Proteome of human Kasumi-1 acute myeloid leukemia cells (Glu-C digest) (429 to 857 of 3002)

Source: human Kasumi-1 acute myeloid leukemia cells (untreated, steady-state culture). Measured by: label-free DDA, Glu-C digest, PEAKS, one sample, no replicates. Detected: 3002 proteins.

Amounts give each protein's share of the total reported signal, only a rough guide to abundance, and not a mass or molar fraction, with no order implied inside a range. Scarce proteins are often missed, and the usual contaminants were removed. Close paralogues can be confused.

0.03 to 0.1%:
ATP-binding cassette sub-family F member 1 (ABCF1)
Peroxisomal acyl-coenzyme A oxidase 1 (ACOX1)
Adenosine kinase (ADK)
Annexin A11 (ANXA11)
Acylamino-acid-releasing enzyme (APEH)
Aryl hydrocarbon receptor nuclear translocator (ARNT)
Actin-related protein 2/3 complex subunit 2 (ARPC2)
Actin-related protein 2/3 complex subunit 3 (ARPC3)
Sarcoplasmic/endoplasmic reticulum calcium ATPase 3 (ATP2A3)
BAG family molecular chaperone regulator 2 (BAG2)
Large proline-rich protein BAG6 (BAG6)
Chromobox protein homolog 3 (CBX3)
Coiled-coil domain-containing protein 12 (CCDC12)
PAT complex subunit CCDC47 (CCDC47)
CD99 antigen (CD99)
Hsp90 co-chaperone Cdc37 (CDC37)
Cyclin-dependent kinase 5 (CDK5)
Cyclin-dependent kinase 6 (CDK6)
Charged multivesicular body protein 1a (CHMP1A)
Anamorsin (CIAPIN1)
Coatomer subunit zeta-1 (COPZ1)
Cystatin-B (CSTB)
Cytochrome b5 type B (CYB5B)
CYFIP-related Rac1 interactor B (CYRIB)
DAZ-associated protein 1 (DAZAP1)
N(G),N(G)-dimethylarginine dimethylaminohydrolase 1 (DDAH1)
ATP-dependent RNA helicase DDX18 (DDX18)
Protein DEK (DEK)
DnaJ homolog subfamily A member 1 (DNAJA1)
Probable rRNA-processing protein EBP2 (EBNA1BP2)
116 kDa U5 small nuclear ribonucleoprotein component (EFTUD2)
Eukaryotic translation initiation factor 2 subunit 1 (EIF2S1)
Eukaryotic translation initiation factor 2 subunit 2 (EIF2S2)
Eukaryotic translation initiation factor 3 subunit F (EIF3F)
Eukaryotic initiation factor 4A-III (EIF4A3)
Peptidyl-prolyl cis-trans isomerase FKBP1A (FKBP1A)
Peptidyl-prolyl cis-trans isomerase FKBP3 (FKBP3)
Far upstream element-binding protein 3 (FUBP3)
Guanine nucleotide-binding protein G(I)/G(S)/G(T) subunit beta-1 (GNB1)
Glutathione synthetase (GSS)
Gametocyte-specific factor 1 (GTSF1)
Protein HEXIM1 (HEXIM1)
Heterogeneous nuclear ribonucleoprotein U (HNRNPU)
Intercellular adhesion molecule 1 (ICAM1)
Delta(14)-sterol reductase LBR (LBR)
Lamin-B2 (LMNB2)
Leucine-rich repeat-containing protein 47 (LRRC47)
Core histone macro-H2A.1 (MACROH2A1)
Methylcrotonoyl-CoA carboxylase subunit alpha, mitochondrial (MCCC1)
NAD-dependent malic enzyme, mitochondrial (ME2)
Methionine aminopeptidase 1 (METAP1)
NADH dehydrogenase [ubiquinone] iron-sulfur protein 8, mitochondrial (NDUFS8)
Omega-amidase NIT2 (NIT2)
Nucleobindin-2 (NUCB2)
FMR1-interacting protein NUFIP2 (NUFIP2)
OCIA domain-containing protein 1 (OCIAD1)
Pyruvate dehydrogenase E1 component subunit beta, mitochondrial (PDHB)
Sister chromatid cohesion protein PDS5 homolog A (PDS5A)
Phosphoribosylformylglycinamidine synthase (PFAS)
Prefoldin subunit 5 (PFDN5)
ATP-dependent 6-phosphofructokinase, liver type (PFKL)
D-3-phosphoglycerate dehydrogenase (PHGDH)
Neurabin-2 (PPP1R9B)
Serine/threonine-protein phosphatase 6 catalytic subunit (PPP6C)
PC4 and SFRS1-interacting protein (PSIP1)
Proteasome subunit alpha type-3 (PSMA3)
Proteasome subunit alpha type-4 (PSMA4)
Proteasome subunit beta type-7 (PSMB7)
26S proteasome regulatory subunit 6B (PSMC4)
Proteasome activator complex subunit 2 (PSME2)
Proteasome activator complex subunit 3 (PSME3)
RNA-binding protein 28 (RBM28)
REST corepressor 1 (RCOR1)
Replication factor C subunit 4 (RFC4)
Transforming protein RhoA (RHOA)
RNA polymerase II-associated protein 3 (RPAP3)
Large ribosomal subunit protein eL22 (RPL22)
Small ribosomal subunit protein eS26 (RPS26)
Scavenger receptor class B member 1 (SCARB1)
Saccharopine dehydrogenase-like oxidoreductase (SCCPDH)
Succinate dehydrogenase [ubiquinone] flavoprotein subunit, mitochondrial (SDHA)
Protein transport protein Sec61 subunit alpha isoform 1 (SEC61A1)
Semaphorin-4D (SEMA4D)
Septin-6 (SEPTIN6)
Splicing factor 3B subunit 3 (SF3B3)
SWI/SNF-related matrix-associated actin-dependent regulator of chromatin subfamily A member 5 (SMARCA5)
SWI/SNF complex subunit SMARCC1 (SMARCC1)
Structural maintenance of chromosomes protein 1A (SMC1A)
Signal recognition particle receptor subunit beta (SRPRB)
Serine/arginine-rich splicing factor 7 (SRSF7)
Translocon-associated protein subunit beta (SSR2)
Stimulator of interferon genes protein (STING1)
Serine/threonine-protein kinase TAO3 (TAOK3)
Very-long-chain enoyl-CoA reductase (TECR)
Transmembrane emp24 domain-containing protein 10 (TMED10)
Voltage-gated monoatomic cation channel TMEM109 (TMEM109)
Mitochondrial import receptor subunit TOM20 homolog (TOMM20)
DNA topoisomerase 2-alpha (TOP2A)
DNA topoisomerase 2-beta (TOP2B)
Tubulin--tyrosine ligase-like protein 12 (TTLL12)
Tubulin beta-6 chain (TUBB6)
SUMO-activating enzyme subunit 2 (UBA2)
Ubiquitin-conjugating enzyme E2 G1 (UBE2G1)
NEDD8-conjugating enzyme Ubc12 (UBE2M)
Ubiquilin-2 (UBQLN2)
Regulator of nonsense transcripts 1 (UPF1)
Ubiquitin carboxyl-terminal hydrolase 10 (USP10)
Vasodilator-stimulated phosphoprotein (VASP)
Vacuolar protein-sorting-associated protein 25 (VPS25)
WD repeat-containing protein 1 (WDR1)
Exportin-1 (XPO1)
Zinc finger CCCH domain-containing protein 15 (ZC3H15)
BUB3-interacting and GLEBS motif-containing protein ZNF207 (ZNF207)

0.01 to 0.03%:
ATP-binding cassette sub-family E member 1 (ABCE1)
3-ketoacyl-CoA thiolase, mitochondrial (ACAA2)
Medium-chain specific acyl-CoA dehydrogenase, mitochondrial (ACADM)
Aconitate hydratase, mitochondrial (ACO2)
Acetyl-coenzyme A synthetase 2-like, mitochondrial (ACSS1)
Actin-related protein 2 (ACTR2)
Aminoacylase-1 (ACY1)
Adenosine deaminase (ADA)
Proteasomal ubiquitin receptor ADRM1 (ADRM1)
Acylglycerol kinase, mitochondrial (AGK)
Alkyldihydroxyacetonephosphate synthase, peroxisomal (AGPS)
Protein ELYS (AHCTF1)
Apoptosis-inducing factor 1, mitochondrial (AIFM1)
Adenylate kinase isoenzyme 6 (AK6)
Aldo-keto reductase family 1 member A1 (AKR1A1)
CD166 antigen (ALCAM)
Succinate-semialdehyde dehydrogenase, mitochondrial (ALDH5A1)
4-trimethylaminobutyraldehyde dehydrogenase (ALDH9A1)
Fructose-bisphosphate aldolase C (ALDOC)
Annexin A7 (ANXA7)
Amyloid beta A4 precursor protein-binding family B member 1-interacting protein (APBB1IP)
DCC-interacting protein 13-alpha (APPL1)
ADP-ribosylation factor 1 (ARF1)
ADP-ribosylation factor 3 (ARF3)
ADP-ribosylation factor GTPase-activating protein 2 (ARFGAP2)
Armadillo repeat-containing protein 6 (ARMC6)
cAMP-regulated phosphoprotein 19 (ARPP19)
Beta-arrestin-1 (ARRB1)
Outer mitochondrial transmembrane helix translocase (ATAD1)
Sodium/potassium-transporting ATPase subunit beta-3 (ATP1B3)
Beta-2-microglobulin (B2M)
Barrier-to-autointegration factor (BANF1)
Pre-mRNA-splicing factor SPF27 (BCAS2)
BH3-interacting domain death agonist (BID)
Tyrosine-protein kinase BTK (BTK)
Calpain-1 catalytic subunit (CAPN1)
Cell division cycle and apoptosis regulator protein 1 (CCAR1)
Membrane cofactor protein (CD46)
Cell division control protein 42 homolog (CDC42)
Cyclin-dependent kinase 1 (CDK1)
CDK5 regulatory subunit-associated protein 3 (CDK5RAP3)
Ceramide synthase 2 (CERS2)
Chromosome alignment-maintaining phosphoprotein 1 (CHAMP1)
Mitochondrial intermembrane space import and assembly protein 40 (CHCHD4)
Calcium homeostasis endoplasmic reticulum protein (CHERP)
Charged multivesicular body protein 2a (CHMP2A)
CDGSH iron-sulfur domain-containing protein 2 (CISD2)
ATP-dependent Clp protease proteolytic subunit, mitochondrial (CLPP)
ATP-dependent clpX-like chaperone, mitochondrial (CLPX)
Clathrin light chain A (CLTA)
Cytochrome c oxidase assembly factor 6 homolog (COA6)
Coatomer subunit epsilon (COPE)
Cytochrome c oxidase subunit 5A, mitochondrial (COX5A)
Cytochrome c oxidase subunit 6C (COX6C)
Citrate synthase, mitochondrial (CS)
Tyrosine-protein kinase CSK (CSK)
CTP synthase 1 (CTPS1)
Dipeptidyl peptidase 1 (CTSC)
NADH-cytochrome b5 reductase 3 (CYB5R3)
CXXC motif containing zinc binding protein (CZIB)
Acyl-CoA-binding protein (DBI)
Dynactin subunit 2 (DCTN2)
Putative hydrolase DDAH2 (DDAH2)
Probable ATP-dependent RNA helicase DDX23 (DDX23)
ATP-dependent RNA helicase DDX42 (DDX42)
Probable ATP-dependent RNA helicase DDX46 (DDX46)
Probable ATP-dependent RNA helicase DDX47 (DDX47)
2,4-dienoyl-CoA reductase [(3E)-enoyl-CoA-producing], mitochondrial (DECR1)
Dihydrolipoyllysine-residue acetyltransferase component of pyruvate dehydrogenase complex, mitochondrial (DLAT)
DnaJ homolog subfamily B member 1 (DNAJB1)
DnaJ homolog subfamily B member 11 (DNAJB11)
DnaJ homolog subfamily C member 7 (DNAJC7)
Dihydropyrimidinase-related protein 2 (DPYSL2)
Protein Dr1 (DR1)
D-aminoacyl-tRNA deacylase 1 (DTD1)
tRNA-dihydrouridine(47) synthase [NAD(P)(+)]-like (DUS3L)
Cytoplasmic dynein 1 light intermediate chain 1 (DYNC1LI1)
Delta(3,5)-Delta(2,4)-dienoyl-CoA isomerase, mitochondrial (ECH1)
Enoyl-CoA delta isomerase 2 (ECI2)
Proteasome adapter and scaffold protein ECM29 (ECPAS)
Enhancer of mRNA-decapping protein 4 (EDC4)
Eukaryotic translation initiation factor 1b (EIF1B)
Eukaryotic translation initiation factor 2A (EIF2A)
Eukaryotic translation initiation factor 3 subunit C (EIF3C)
Eukaryotic translation initiation factor 3 subunit E (EIF3E)
Eukaryotic translation initiation factor 3 subunit M (EIF3M)
Eukaryotic initiation factor 4A-II (EIF4A2)
Eukaryotic translation initiation factor 4 gamma 2 (EIF4G2)
Eukaryotic translation initiation factor 5 (EIF5)
Epidermal growth factor receptor substrate 15 (EPS15)
RNA-binding protein EWS (EWSR1)
Exosome complex component CSL4 (EXOSC1)
Exosome complex component RRP46 (EXOSC5)
Oxaloacetate tautomerase FAHD2A, mitochondrial (FAHD2A)
rRNA 2'-O-methyltransferase fibrillarin (FBL)
Fermitin family homolog 3 (FERMT3)
Peptidyl-prolyl cis-trans isomerase FKBP5 (FKBP5)
Filamin-A (FLNA)
Lysosomal alpha-glucosidase (GAA)
Galactokinase (GALK1)
GTPase-activating protein and VPS9 domain-containing protein 1 (GAPVD1)
H/ACA ribonucleoprotein complex subunit 1 (GAR1)
Transcriptional repressor p66-alpha (GATAD2A)
Gem-associated protein 5 (GEMIN5)
Elongation factor G, mitochondrial (GFM1)
Glutamine synthetase (GLUL)
N-acetylglucosamine-6-sulfatase (GNS)
Golgin subfamily A member 3 (GOLGA3)
Growth factor receptor-bound protein 2 (GRB2)
Beta-adrenergic receptor kinase 1 (GRK2)
GrpE protein homolog 1, mitochondrial (GRPEL1)
G-rich sequence factor 1 (GRSF1)
General transcription factor IIF subunit 1 (GTF2F1)
Histone H1.4 (H1-4)
Histone H1.5 (H1-5)
Histidine--tRNA ligase, cytoplasmic (HARS1)
Hexokinase-1 (HK1)
Hexokinase-2 (HK2)
Signal peptide peptidase (HM13)
High mobility group protein B2 (HMGB2)
Non-histone chromosomal protein HMG-14 (HMGN1)
Heterogeneous nuclear ribonucleoprotein A/B (HNRNPAB)
Heterogeneous nuclear ribonucleoprotein H2 (HNRNPH2)
Heat shock 70 kDa protein 14 (HSPA14)
Huntingtin-interacting protein K (HYPK)
Isoleucine--tRNA ligase, cytoplasmic (IARS1)
Isocitrate dehydrogenase [NADP] cytoplasmic (IDH1)
Gamma-interferon-inducible protein 16 (IFI16)
Inositol monophosphatase 1 (IMPA1)
Inosine-5'-monophosphate dehydrogenase 1 (IMPDH1)
Phosphatidylinositol 3,4,5-trisphosphate 5-phosphatase 1 (INPP5D)
Lysine-specific histone demethylase 1A (KDM1A)
Kinesin-like protein KIF11 (KIF11)
La-related protein 4B (LARP4B)
Leucine--tRNA ligase, cytoplasmic (LARS1)
U6 snRNA-associated Sm-like protein LSm7 (LSM7)
Luc7-like protein 3 (LUC7L3)
Acyl-protein thioesterase 1 (LYPLA1)
S-adenosylmethionine synthase isoform type-2 (MAT2A)
Matrin-3 (MATR3)
DNA replication licensing factor MCM5 (MCM5)
Methylated-DNA--protein-cysteine methyltransferase (MGMT)
CDK-activating kinase assembly factor MAT1 (MNAT1)
MOB kinase activator 1A (MOB1A)
Large ribosomal subunit protein uL11m (MRPL11)
Small ribosomal subunit protein uS17m (MRPS17)
Mitochondrial carrier homolog 2 (MTCH2)
Myeloid-derived growth factor (MYDGF)
MYG1 exonuclease (MYG1)
Myosin light polypeptide 6 (MYL6)
N-alpha-acetyltransferase 10 (NAA10)
N-alpha-acetyltransferase 15, NatA auxiliary subunit (NAA15)
NADH dehydrogenase [ubiquinone] 1 alpha subcomplex subunit 2 (NDUFA2)
NADH dehydrogenase [ubiquinone] 1 beta subcomplex subunit 10 (NDUFB10)
NADH dehydrogenase [ubiquinone] 1 beta subcomplex subunit 7 (NDUFB7)
NADH dehydrogenase [ubiquinone] 1 beta subcomplex subunit 9 (NDUFB9)
NADH dehydrogenase [ubiquinone] flavoprotein 2, mitochondrial (NDUFV2)
NADH dehydrogenase [ubiquinone] flavoprotein 3, mitochondrial (NDUFV3)
Negative elongation factor B (NELFB)
Neudesin (NENF)
NF-kappa-B-repressing factor (NKRF)
Nucleolar complex protein 4 homolog (NOC4L)
28S rRNA (cytosine(4447)-C(5))-methyltransferase (NOP2)
Nucleolar protein 56 (NOP56)
Puromycin-sensitive aminopeptidase (NPEPPS)
Nuclear receptor-binding protein (NRBP1)
NudC domain-containing protein 1 (NUDCD1)
NudC domain-containing protein 3 (NUDCD3)
Nuclear pore complex protein Nup155 (NUP155)
Nuclear pore glycoprotein p62 (NUP62)
Nuclear pore complex protein Nup93 (NUP93)
Dynamin-like GTPase OPA1, mitochondrial (OPA1)
Serine/threonine-protein kinase OSR1 (OXSR1)
Polyadenylate-binding protein 2 (PABPN1)
Serine/threonine-protein kinase PAK 2 (PAK2)
Protein PBDC1 (PBDC1)
Protein polybromo-1 (PBRM1)
Phosphoenolpyruvate carboxykinase [GTP], mitochondrial (PCK2)
28 kDa heat- and acid-stable phosphoprotein (PDAP1)
PDZ and LIM domain protein 1 (PDLIM1)
p53 and DNA damage-regulated protein 1 (PDRG1)
Prefoldin subunit 4 (PFDN4)
Prefoldin subunit 6 (PFDN6)
Serine/threonine-protein phosphatase PGAM5, mitochondrial (PGAM5)
Prohibitin-2 (PHB2)
14 kDa phosphohistidine phosphatase (PHPT1)
PIH1 domain-containing protein 1 (PIH1D1)
Presequence protease, mitochondrial (PITRM1)
Pleckstrin (PLEK)
Pyridoxal phosphate homeostasis protein (PLPBP)
DNA-directed RNA polymerases I and III subunit RPAC2 (POLR1D)
DNA-directed RNA polymerase I subunit RPA34 (POLR1G)
DNA-directed RNA polymerase II subunit RPB1 (POLR2A)
DNA-directed RNA polymerase II subunit RPB4 (POLR2D)
Suppressor of SWI4 1 homolog (PPAN)
Peptidyl-prolyl cis-trans isomerase F, mitochondrial (PPIF)
Nuclear inhibitor of protein phosphatase 1 (PPP1R8)
Serine/threonine-protein phosphatase 2A 55 kDa regulatory subunit B alpha isoform (PPP2R2A)
Serine/threonine-protein phosphatase 2A 56 kDa regulatory subunit delta isoform (PPP2R5D)
Serine/threonine-protein phosphatase 5 (PPP5C)
Palmitoyl-protein thioesterase 1 (PPT1)
Peroxiredoxin-4 (PRDX4)
cAMP-dependent protein kinase type II-alpha regulatory subunit (PRKAR2A)
Phosphoserine aminotransferase (PSAT1)
Proteasome subunit beta type-4 (PSMB4)
26S proteasome regulatory subunit 7 (PSMC2)
26S proteasome non-ATPase regulatory subunit 14 (PSMD14)
26S proteasome non-ATPase regulatory subunit 5 (PSMD5)
26S proteasome non-ATPase regulatory subunit 6 (PSMD6)
Proteasome inhibitor PI31 subunit (PSMF1)
Glycogen phosphorylase, liver form (PYGL)
Partner of Y14 and mago (PYM1)
Glutamine--tRNA ligase (QARS1)
Nicotinate-nucleotide pyrophosphorylase [carboxylating] (QPRT)
Transcriptional regulator QRICH1 (QRICH1)
Ras-related protein Rab-10 (RAB10)
E3 SUMO-protein ligase RanBP2 (RANBP2)
Ran GTPase-activating protein 1 (RANGAP1)
Retinoblastoma-associated protein (RB1)
RNA-binding protein 12 (RBM12)
RNA-binding protein 14 (RBM14)
RNA-binding protein 39 (RBM39)
RNA-binding protein 42 (RBM42)
Reticulocalbin-2 (RCN2)
Receptor expression-enhancing protein 5 (REEP5)
Replication factor C subunit 2 (RFC2)
Replication factor C subunit 3 (RFC3)
E3 ubiquitin-protein ligase RNF114 (RNF114)
E3 ubiquitin-protein ligase RNF126 (RNF126)
E3 ubiquitin-protein ligase BRE1A (RNF20)
Replication protein A 32 kDa subunit (RPA2)
Large ribosomal subunit protein uL16 (RPL10)
Large ribosomal subunit protein eL33 (RPL35A)
Large ribosomal subunit protein eL6 (RPL6)
Large ribosomal subunit protein uL2 (RPL8)
Large ribosomal subunit protein P2 (RPLP2)
Regulation of nuclear pre-mRNA domain-containing protein 1B (RPRD1B)
Small ribosomal subunit protein eS6 (RPS6)
Ribonucleoside-diphosphate reductase large subunit (RRM1)
Ribosomal RNA-processing protein 7 homolog A (RRP7A)
Ribosome biogenesis regulatory protein homolog (RRS1)
RNA transcription, translation and transport factor protein (RTRAF)
SUMO-activating enzyme subunit 1 (SAE1)
Histone deacetylase complex subunit SAP18 (SAP18)
Ribosome maturation protein SBDS (SBDS)
Protein strawberry notch homolog 1 (SBNO1)
Septin-7 (SEPTIN7)
Serpin B6 (SERPINB6)
Actin-histidine N-methyltransferase (SETD3)
Monocarboxylate transporter 1 (SLC16A1)
Neutral amino acid transporter B(0) (SLC1A5)
Solute carrier family 25 member 3 (SLC25A3)
SAFB-like transcription modulator (SLTM)
SWI/SNF-related matrix-associated actin-dependent regulator of chromatin subfamily A member 4 (SMARCA4)
SWI/SNF-related matrix-associated actin-dependent regulator of chromatin subfamily B member 1 (SMARCB1)
WD40 repeat-containing protein SMU1 (SMU1)
Synaptosomal-associated protein 23 (SNAP23)
Small nuclear ribonucleoprotein Sm D3 (SNRPD3)
Sorting nexin-2 (SNX2)
Spectrin beta chain, non-erythrocytic 1 (SPTBN1)
Serine/arginine repetitive matrix protein 1 (SRRM1)
Serine/arginine-rich splicing factor 10 (SRSF10)
Serine/arginine-rich splicing factor 4 (SRSF4)
Serine/arginine-rich splicing factor 5 (SRSF5)
Single-stranded DNA-binding protein, mitochondrial (SSBP1)
Translocon-associated protein subunit alpha (SSR1)
Hsc70-interacting protein (ST13)
Syntaxin-7 (STX7)
Succinate--CoA ligase [ADP-forming] subunit beta, mitochondrial (SUCLA2)
SUN domain-containing protein 2 (SUN2)
Polycomb protein SUZ12 (SUZ12)
Synaptophysin-like protein 1 (SYPL1)
Translational activator of cytochrome c oxidase 1 (TACO1)
TATA-binding protein-associated factor 2N (TAF15)
Transcription initiation factor TFIID subunit 4 (TAF4)
TBC1 domain family member 4 (TBC1D4)
Tubulin-folding cofactor B (TBCB)
Testin (TES)
Protein TFG (TFG)
Complex I assembly factor TIMMDC1, mitochondrial (TIMMDC1)
Transmembrane emp24 domain-containing protein 9 (TMED9)
Tropomodulin-3 (TMOD3)
Mitochondrial import receptor subunit TOM22 homolog (TOMM22)
Mitochondrial import receptor subunit TOM34 (TOMM34)
Tumor protein D54 (TPD52L2)
TNF receptor-associated factor 2 (TRAF2)
Heat shock protein 75 kDa, mitochondrial (TRAP1)
E3 ubiquitin/ISG15 ligase TRIM25 (TRIM25)
Pachytene checkpoint protein 2 homolog (TRIP13)
Tetratricopeptide repeat protein 1 (TTC1)
Twinfilin-2 (TWF2)
Thioredoxin, mitochondrial (TXN2)
Thioredoxin domain-containing protein 12 (TXNDC12)
Ubiquitin-like modifier-activating enzyme 5 (UBA5)
(E3-independent) E2 ubiquitin-conjugating enzyme (UBE2O)
Nucleolar transcription factor 1 (UBTF)
UBX domain-containing protein 1 (UBXN1)
Ubiquitin carboxyl-terminal hydrolase isozyme L3 (UCHL3)
Cytochrome b-c1 complex subunit 7 (UQCRB)
General vesicular transport factor p115 (USO1)
Ubiquitin carboxyl-terminal hydrolase 14 (USP14)
Ubiquitin carboxyl-terminal hydrolase 5 (USP5)
U3 small nucleolar RNA-associated protein 14 homolog A (UTP14A)
Something about silencing protein 10 (UTP3)
Vesicle-associated membrane protein-associated protein A (VAPA)
Prefoldin subunit 3 (VBP1)
Vacuolar protein sorting-associated protein 35 (VPS35)
WD repeat-containing protein 43 (WDR43)
Exportin-7 (XPO7)
Tyrosine--tRNA ligase, mitochondrial (YARS2)
Splicing factor YJU2 (YJU2)
14-3-3 protein zeta/delta (YWHAZ)
Zinc finger CCCH domain-containing protein 11A (ZC3H11A)
Zinc finger matrin-type protein 2 (ZMAT2)
DBIRD complex subunit ZNF326 (ZNF326)
Zinc finger protein 638 (ZNF638)